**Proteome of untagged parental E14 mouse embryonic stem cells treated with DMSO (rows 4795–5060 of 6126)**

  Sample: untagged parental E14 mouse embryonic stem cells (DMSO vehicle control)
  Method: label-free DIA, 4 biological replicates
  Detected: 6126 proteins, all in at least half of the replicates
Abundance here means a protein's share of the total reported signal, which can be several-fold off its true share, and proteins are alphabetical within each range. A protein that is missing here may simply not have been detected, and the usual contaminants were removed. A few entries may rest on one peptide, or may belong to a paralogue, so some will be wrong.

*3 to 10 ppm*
  ATP-binding cassette sub-family A member 6 (Abca6) [Q8K441]
  Lysophosphatidylserine lipase ABHD12 (Abhd12) [Q99LR1]
  Golgi resident protein GCP60 (Acbd3) [Q8BMP6]
  Acyl-CoA-binding domain-containing protein 5 (Acbd5) [Q5XG73]
  Lysosomal acid phosphatase (Acp2) [P24638]
  Acetyl-coenzyme A synthetase, cytoplasmic (Acss2) [Q9QXG4]
  Actin-related protein 8 (Actr8) [Q8R2S9]
  Acylphosphatase-2 (Acyp2) [P56375]
  Aftiphilin (Aftph) [Q80WT5]
  RAC-beta serine/threonine-protein kinase (Akt2) [Q60823]
  Alpha-ketoglutarate-dependent dioxygenase alkB homolog 4 (Alkbh4) [Q9D8F1]
  Anaphase-promoting complex subunit 5 (Anapc5) [Q8BTZ4]
  Ankyrin repeat domain-containing protein 54 (Ankrd54) [Q91WK7]
  Annexin A1 (Anxa1) [P10107]
  Amyloid beta precursor protein binding family B member 2 (Apbb2) [Q9DBR4]
  Rho GTPase-activating protein 35 (Arhgap35) [Q91YM2]
  AT-rich interactive domain-containing protein 4A (Arid4a) [F8VPQ2]
  ADP-ribosylation factor-like protein 6-interacting protein 4 (Arl6ip4) [Q9JM93]
  ADP-ribosylation factor-like protein 6-interacting protein 6 (Arl6ip6) [Q8BH07]
  Histone chaperone ASF1B (Asf1b) [Q9DAP7]
  Cyclic AMP-dependent transcription factor ATF-2 (Atf2) [P16951]
  V-type proton ATPase subunit B, kidney isoform (Atp6v1b1) [Q91YH6]
  Late secretory pathway protein AVL9 homolog (Avl9) [Q80U56]
  BAG family molecular chaperone regulator 5 (Bag5) [Q8CI32]
  Ubiquitin carboxyl-terminal hydrolase BAP1 (Bap1) [Q99PU7]
  B-cell receptor-associated protein 29 (Bcap29) [Q61334]
  Breakpoint cluster region protein (Bcr) [Q6PAJ1]
  Betaine--homocysteine S-methyltransferase 1 (Bhmt) [O35490]
  Biorientation of chromosomes in cell division protein 1 (Bod1) [Q5SQY2]
  BRI3-binding protein (Bri3bp) [Q8BXV2]
  Peregrin (Brpf1) [B2RRD7]
  Bromodomain and PHD finger-containing protein 3 (Brpf3) [B2KF05]
  Calcium-binding protein 39 (Cab39) [Q06138]
  Voltage-dependent L-type calcium channel subunit beta-2 (Cacnb2) [Q8CC27]
  Guided entry of tail-anchored proteins factor CAMLG (Camlg) [P49070]
  Caprin-2 (Caprin2) [Q05A80]
  Chromobox protein homolog 2 (Cbx2) [P30658]
  Coiled-coil domain-containing protein 14 (Ccdc14) [Q8K2J4]
  Coiled-coil domain-containing protein 160 (Ccdc160) [Q3UYG1]
  G2/mitotic-specific cyclin-B2 (Ccnb2) [P30276]
  Vacuolar fusion protein CCZ1 homolog (Ccz1) [Q8C1Y8]
  Threonylcarbamoyladenosine tRNA methylthiotransferase (Cdkal1) [Q91WE6]
  Chromodomain Y-like protein (Cdyl) [Q9WTK2]
  Centromere protein O (Cenpo) [Q8K015]
  Centrosomal protein of 57 kDa (Cep57) [Q8CEE0]
  Coiled-coil-helix-coiled-coil-helix domain-containing protein 7 (Chchd7) [Q8K2Q5]
  Chloride channel protein 2 (Clcn2) [Q9R0A1]
  Catechol O-methyltransferase (Comt) [O88587]
  Coronin-1A (Coro1a/Coro1c) [O89053]
  Disheveled-associated activator of morphogenesis 1 (Daam1) [Q8BPM0]
  DDB1- and CUL4-associated factor 6 (Dcaf6) [Q9DC22]
  DCN1-like protein 3 (Dcun1d3) [Q8K0V2]
  Disco-interacting protein 2 homolog B (Dip2b) [Q3UH60]
  Divergent protein kinase domain 2A (Dipk2a) [Q3USZ8]
  Auxilin (Dnajc6) [Q80TZ3]
  Dynamin-3 (Dnm3) [Q8BZ98]
  Diphthine methyltransferase (Dph7) [Q9CYU6]
  Dipeptidyl peptidase 9 (Dpp9) [Q8BVG4]
  Dystrobrevin beta (Dtnb) [O70585]
  tRNA-dihydrouridine(16/17) synthase [NAD(P)(+)]-like (Dus1l) [Q8C2P3]
  Elongation factor 1-alpha 2 (Eef1a2) [P62631]
  EPM2A-interacting protein 1 (Epm2aip1) [Q8VEH5]
  Erbin (Erbin) [Q80TH2]
  General transcription and DNA repair factor IIH helicase/translocase subunit XPB (Ercc3) [P49135]
  Oxaloacetate tautomerase Fahd2a, mitochondrial (Fahd2a) [Q3TC72]
  Protein FAM168A (Fam168a) [Q8BGZ2]
  Protein FAM185A (Fam185a) [Q7TPD2]
  Protein FAM91A1 (Fam91a1) [Q3UVG3]
  F-box only protein 2 (Fbxo2) [Q80UW2]
  F-box only protein 28 (Fbxo28) [Q8BIG4]
  F-box only protein 7 (Fbxo7) [Q3U7U3]
  Ferrochelatase, mitochondrial (Fech) [P22315]
  FK506-binding protein-like (Fkbpl) [O35450]
  Forkhead box protein J3 (Foxj3) [Q8BUR3]
  Fibroblast growth factor receptor substrate 2 (Frs2) [Q8C180]
  Fibrous sheath-interacting protein 2 (Fsip2) [A2ARZ3]
  GMP reductase 2 (Gmpr2) [Q99L27]
  Guanine nucleotide-binding protein G(q) subunit alpha (Gnaq) [P21279]
  Grainyhead-like protein 2 homolog (Grhl2) [Q8K5C0]
  Genetic suppressor element 1 (Gse1) [Q3U3C9]
  Glutathione S-transferase Mu 3 (Gstm3) [P19639]
  PTB domain-containing engulfment adapter protein 1 (Gulp1) [Q8K2A1]
  Histone H2B type 2-B (H2bc18) [Q64525]
  SWI/SNF-related matrix-associated actin-dependent regulator of chromatin subfamily E member 1-related (Hmg20b) [Q9Z104]
  Intraflagellar transport protein 172 homolog (Ift172) [Q6VH22]
  Intraflagellar transport protein 22 homolog (Ift22) [Q9DAI2]
  NF-kappa-B essential modulator (Ikbkg) [O88522]
  Interleukin-6 receptor subunit beta (Il6st) [Q00560]
  Phosphatidylinositol 3,4,5-trisphosphate 5-phosphatase 1 (Inpp5d) [Q9ES52]
  Integrator complex subunit 10 (Ints10) [Q8K2A7]
  Integrin alpha-11 (Itga11) [P61622]
  Inositol-trisphosphate 3-kinase C (Itpkc) [Q7TS72]
  Protein jagunal homolog 1 (Jagn1) [Q5XKN4]
  Histone acetyltransferase KAT8 (Kat8) [Q9D1P2]
  Kazrin (Kazn) [Q69ZS8]
  Kinesin-like protein KIF3B (Kif3b) [Q61771]
  Kinesin-like protein KIF7 (Kif7) [B7ZNG0]
  Histone-lysine N-methyltransferase KMT5C (Kmt5c) [Q6Q783]
  Lysosome-associated membrane glycoprotein 2 (Lamp2) [P17047]
  Lon protease homolog 2, peroxisomal (Lonp2) [Q9DBN5]
  Lipoma-preferred partner homolog (Lpp) [Q8BFW7]
  Leucine-rich repeat-containing protein 15 (Lrrc15) [Q80X72]
  U7 snRNA-associated Sm-like protein LSm11 (Lsm11) [Q8BUV6]
  E3 ubiquitin-protein ligase listerin (Ltn1) [Q6A009]
  LYR motif-containing protein 2 (Lyrm2) [Q8R033]
  Membrane-associated guanylate kinase, WW and PDZ domain-containing protein 3 (Magi3) [Q9EQJ9]
  N6-Methyl-AMP deaminase (Mapda) [Q80SY6]
  Mitogen-activated protein kinase 8 (Mapk8) [Q91Y86]
  Methyl-CpG-binding domain protein 1 (Mbd1) [Q9Z2E2]
  Microspherule protein 1 (Mcrs1) [Q99L90]
  MTOR-associated protein MEAK7 (Meak7) [Q8K0P3]
  Mediator of RNA polymerase II transcription subunit 24 (Med24) [Q99K74]
  Mediator of RNA polymerase II transcription subunit 26 (Med26) [Q7TN02]
  Myocyte-specific enhancer factor 2D (Mef2d) [Q63943]
  Mitofusin-1 (Mfn1) [Q811U4]
  [F-actin]-monooxygenase MICAL3 (Mical3) [Q8CJ19]
  Misshapen-like kinase 1 (Mink1) [Q9JM52]
  Protein MIS12 homolog (Mis12) [Q9CY25]
  Myosin phosphatase Rho-interacting protein (Mprip) [P97434]
  MRG/MORF4L-binding protein (Mrgbp) [Q9DAT2]
  Microtubule cross-linking factor 2 (Mtcl2/Mtcl1) [E1U8D0]
  Translation initiation factor IF-3, mitochondrial (Mtif3) [Q9CZD5]
  Myomesin-1 (Myom1) [Q62234]
  N-alpha-acetyltransferase 16, NatA auxiliary subunit (Naa16) [Q9DBB4]
  Neurochondrin (Ncdn) [Q9Z0E0]
  Cytoplasmic protein NCK2 (Nck2/Nck1) [O55033]
  Nuclear receptor coactivator 2 (Ncoa2) [Q61026]
  Nectin-1 (Nectin1) [Q9JKF6]
  Serine/threonine-protein kinase Nek7 (Nek7) [Q9ES74]
  Nuclear receptor 2C2-associated protein (Nr2c2ap) [Q3TV70]
  Nuclear receptor-binding protein (Nrbp1) [Q99J45]
  5'-nucleotidase domain-containing protein 1 (Nt5dc1) [Q8C5P5]
  Bis(5'-nucleosyl)-tetraphosphatase [asymmetrical] (Nudt2) [P56380]
  Nucleoporin NUP188 (Nup188) [Q6ZQH8]
  2-oxoglutarate and iron-dependent oxygenase domain-containing protein 3 (Ogfod3) [Q9D136]
  Origin recognition complex subunit 2 (Orc2) [Q60862]
  Oxysterol-binding protein-related protein 8 (Osbpl8) [B9EJ86]
  P2R1A-PPP2R2A-interacting phosphatase regulator 1 (Pabir1) [Q9DB52]
  Protein kinase C and casein kinase II substrate protein 3 (Pacsin3) [Q99JB8]
  PAS domain-containing serine/threonine-protein kinase (Pask) [Q8CEE6]
  Pterin-4-alpha-carbinolamine dehydratase (Pcbd1) [P61458]
  PCNA-associated factor (Pclaf) [Q9CQX4]
  Programmed cell death protein 7 (Pdcd7) [Q9WTY1]
  PDZ and LIM domain protein 7 (Pdlim7) [Q3TJD7]
  Inactive tyrosine-protein kinase PEAK1 (Peak1) [Q69Z38]
  Peflin (Pef1) [Q8BFY6]
  Peroxisomal biogenesis factor 3 (Pex3) [Q9QXY9]
  Polyhomeotic-like protein 2 (Phc2) [Q9QWH1]
  Pleckstrin homology-like domain family A member 3 (Phlda3) [Q9WV95]
  GPI alpha-1,4-mannosyltransferase I, stabilizing subunit (Pigx) [Q99LV7]
  Phosphatidylinositol 3-kinase regulatory subunit alpha (Pik3r1) [P26450]
  Pleckstrin homology domain-containing family A member 1 (Plekha1) [Q8BUL6]
  Procollagen-lysine,2-oxoglutarate 5-dioxygenase 1 (Plod1) [Q9R0E2]
  Patatin-like phospholipase domain-containing protein 2 (Pnpla2) [Q8BJ56]
  Protein phosphatase 1D (Ppm1d) [Q9QZ67]
  Apoptosis-stimulating of p53 protein 1 (Ppp1r13b) [Q62415]
  Serine/threonine-protein phosphatase 2A 55 kDa regulatory subunit B gamma isoform (Ppp2r2c) [Q8BG02]
  Serine/threonine-protein phosphatase 2A 55 kDa regulatory subunit B delta isoform (Ppp2r2d) [Q925E7]
  Serine/threonine-protein phosphatase 2A 56 kDa regulatory subunit alpha isoform (Ppp2r5a) [Q6PD03]
  Protein phosphatase 3 catalytic subunit alpha (Ppp3ca) [P63328]
  Lysosomal Pro-X carboxypeptidase (Prcp) [Q7TMR0]
  Receptor-type tyrosine-protein phosphatase kappa (Ptprk) [P35822]
  Apoptosis-associated speck-like protein containing a CARD (Pycard) [Q9EPB4]
  Uncharacterized protein C9orf85 homolog (Q9CQ90)
  Uncharacterized protein CXorf49 homolog (Q9D454)
  Mitochondrial protein C2orf69 homolog (Q9D9H8)
  Ras-related protein Rab-8B (Rab8b) [P61028]
  Ran-binding protein 17 (Ranbp17) [Q99NF8]
  Ran guanine nucleotide release factor (Rangrf) [Q9JIB0]
  RNA-binding protein 47 (Rbm47) [Q91WT8]
  Transcription factor p65 (Rela) [Q04207]
  DNA repair protein REV1 (Rev1) [Q920Q2]
  Rhophilin-2 (Rhpn2) [Q8BWR8]
  Rapamycin-insensitive companion of mTOR (Rictor) [Q6QI06]
  E3 ubiquitin-protein ligase RNF135 (Rnf135) [Q9CWS1]
  E3 ubiquitin-protein ligase RNF138 (Rnf138) [Q9CQE0]
  E3 ubiquitin-protein ligase RNF168 (Rnf168) [Q80XJ2]
  E3 ubiquitin-protein ligase NRDP1 (Rnf41) [Q8BH75]
  E3 ubiquitin-protein ligase RNF8 (Rnf8) [Q8VC56]
  Retinitis pigmentosa 9 protein homolog (rp9) [P97762]
  RPA-interacting protein (Rpain) [Q9CWY9]
  RNA polymerase I-specific transcription initiation factor RRN3 (Rrn3) [B2RS91]
  Succinate dehydrogenase assembly factor 1, mitochondrial (Sdhaf1) [Q3U276]
  Protein sel-1 homolog 1 (Sel1l) [Q9Z2G6]
  Histone-lysine N-methyltransferase SETD5 (Setd5) [Q5XJV7]
  Secreted frizzled-related protein 1 (Sfrp1) [Q8C4U3]
  Leucine-rich repeat protein SHOC-2 (Shoc2) [O88520]
  Signal-induced proliferation-associated 1-like protein 3 (Sipa1l3) [G3X9J0]
  SKA complex subunit 2 (Ska2) [Q9CR46]
  SKI family transcriptional corepressor 2 (Skor2) [A7M7C7]
  Monocarboxylate transporter 4 (Slc16a3) [P57787]
  Sodium-dependent phosphate transporter 2 (Slc20a2) [Q80UP8]
  Sodium-coupled neutral amino acid transporter 7 (Slc38a7) [Q8BWH0]
  Zinc transporter ZIP4 (Slc39a4) [Q78IQ7]
  Sodium/hydrogen exchanger 1 (Slc9a1) [Q61165]
  Sphingomyelin phosphodiesterase 2 (Smpd2) [O70572]
  Protein-lysine N-methyltransferase SMYD4 (Smyd4) [Q8BTK5]
  snRNA-activating protein complex subunit 2 (Snapc2) [Q91XA5]
  U4/U6.U5 small nuclear ribonucleoprotein 27 kDa protein (Snrnp27) [Q8K194]
  Suppressor of cytokine signaling 2 (Socs2) [O35717]
  Sperm-associated antigen 5 (Spag5) [Q7TME2]
  Spartin (Spart) [Q8R1X6]
  Protein Spindly (Spdl1) [Q923A2]
  Cytospin-A (Specc1l) [Q2KN98]
  Cohesin subunit SA-3 (Stag3) [O70576]
  StAR-related lipid transfer protein 5 (Stard5) [Q9EPQ7]
  Syntaxin-binding protein 1 (Stxbp1) [O08599]
  Serine/threonine/tyrosine-interacting-like protein 2 (Styxl2) [Q148W8]
  Sushi domain-containing protein 2 (Susd2) [Q9DBX3]
  TGF-beta-activated kinase 1 and MAP3K7-binding protein 2 (Tab2) [Q99K90]
  Transcription initiation factor TFIID subunit 4B (Taf4b) [G5E8Z2]
  Putative deoxyribonuclease TATDN3 (Tatdn3) [Q3U1C6]
  Tax1-binding protein 1 homolog (Tax1bp1) [Q3UKC1]
  Tax1-binding protein 3 (Tax1bp3) [Q9DBG9]
  TBC1 domain family member 24 (Tbc1d24) [Q3UUG6]
  F-box-like/WD repeat-containing protein TBL1XR1 (Tbl1xr1) [Q8BHJ5]
  Transcription factor 7-like 1 (Tcf7l1) [Q9Z1J1]
  AP-4 complex accessory subunit Tepsin (Tepsin) [Q3U3N6]
  Testis-expressed protein 11 (Tex11) [Q14AT2]
  Testis-expressed protein 2 (Tex2) [Q6ZPJ0]
  Mitochondrial import inner membrane translocase subunit Tim29 (Timm29) [Q8BGX2]
  Transducin-like enhancer protein 1 (Tle1/Tle4) [Q62440]
  Transmembrane emp24 domain-containing protein 2 (Tmed2) [Q9R0Q3]
  Transportin-3 (Tnpo3) [Q6P2B1]
  Trinucleotide repeat-containing gene 6A protein (Tnrc6a) [Q3UHK8]
  Tubulin polyglutamylase complex subunit 1 (Tpgs1) [Q99MS8]
  Taperin (Tprn) [A2AI08]
  Trafficking protein particle complex subunit 11 (Trappc11) [B2RXC1]
  Trafficking protein particle complex subunit 2-like protein (Trappc2l) [Q9JME7]
  Zinc finger protein RFP (Trim27) [Q62158]
  E3 ubiquitin-protein ligase TRIM41 (Trim41) [Q5NCC3]
  Tripartite motif-containing protein 6 (Trim6) [Q8BGE7]
  Activating signal cointegrator 1 (Trip4) [Q9QXN3]
  Thiosulfate sulfurtransferase/rhodanese-like domain-containing protein 3 (Tstd3) [Q9D0B5]
  Transcription termination factor 1 (Ttf1) [Q62187]
  Gamma-tubulin complex component 3 (Tubgcp3) [P58854]
  Ubiquitin-associated protein 1 (Ubap1) [Q8BH48]
  Ubiquitin-conjugating enzyme E2 G1 (Ube2g1) [P62254]
  Uroporphyrinogen-III synthase (Uros) [P51163]
  Ubiquitin carboxyl-terminal hydrolase 33 (Usp33) [Q8R5K2]
  Ubiquitin carboxyl-terminal hydrolase 34 (Usp34) [Q6ZQ93]
  Ubiquitin carboxyl-terminal hydrolase 38 (Usp38) [Q8BW70]
  von Hippel-Lindau disease tumor suppressor (Vhl) [P40338]
  Spermatogenesis-defective protein 39 homolog (Vipas39) [Q8BGQ1]
  Vitamin K epoxide reductase complex subunit 1-like protein 1 (Vkorc1l1) [Q6TEK5]
  Vacuolar protein sorting-associated protein 52 homolog (Vps52) [Q8C754]
  Actin-binding protein WASF3 (Wasf3) [Q8VHI6]
  WD repeat-containing protein 13 (Wdr13) [Q91V09]
  Integrator complex assembly factor WDR73 (Wdr73) [Q9CWR1]
  WD repeat-containing protein 91 (Wdr91) [Q7TMQ7]
  Wee1-like protein kinase (Wee1) [P47810]
  Bifunctional 3'-5' exonuclease/ATP-dependent helicase WRN (Wrn) [O09053]
  E3 ubiquitin-protein ligase XIAP (Xiap) [Q60989]
  Exportin-T (Xpot) [Q9CRT8]
  Protein YIPF3 (Yipf3) [Q3UDR8]
  Zinc finger and BTB domain-containing protein 14 (Zbtb14) [Q08376]
  AN1-type zinc finger protein 6 (Zfand6) [Q9DCH6]
  Zinc finger protein 62 (Zfp62) [Q8C827]
  Zinc finger protein 64 (Zfp64) [Q99KE8]
  Zinc finger protein ZIC 5 (Zic5) [Q7TQ40]
  Zinc finger protein 24 (Znf24) [Q91VN1]
  Zinc finger protein 346 (Znf346) [Q9R0B7]
  Zinc finger protein 414 (Znf414) [Q9DCK4]
  Zinc finger protein 496 (Znf496) [Q5SXI5]
  Zinc finger protein 668 (Znf668) [Q8K2R5]
  Zinc finger ZZ-type and EF-hand domain-containing protein 1 (Zzef1) [Q5SSH7]